Title: GJA8 Gap junction protein in Macaca mulatta

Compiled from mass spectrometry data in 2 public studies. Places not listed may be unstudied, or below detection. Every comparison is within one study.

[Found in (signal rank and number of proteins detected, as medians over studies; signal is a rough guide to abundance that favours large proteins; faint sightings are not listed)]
* aortic arch: no. 360 of 4800 (1 study)
* spleen: no. 540 of 6400 (1 study)
* frontal pole: no. 560 of 6000 (1 study)
* hypothalamus: no. 630 of 6100 (1 study)
* uterus: no. 610 of 4800 (1 study)
* ileocecum: no. 670 of 5300 (1 study)
* pituitary gland: no. 990 of 7200 (1 study)
* liver: no. 900 of 4900 (1 study)

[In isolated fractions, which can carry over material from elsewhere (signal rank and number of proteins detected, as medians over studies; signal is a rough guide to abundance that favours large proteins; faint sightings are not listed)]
* lens nucleus, water-insoluble fraction: no. 15 of 270 (1 study)

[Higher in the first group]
* lens nucleus of female rhesus macaques | water-insoluble vs water-soluble fraction, young | 58× (n=4)
* lens nucleus of female rhesus macaques | water-insoluble vs water-soluble fraction, old | 35× (n=4)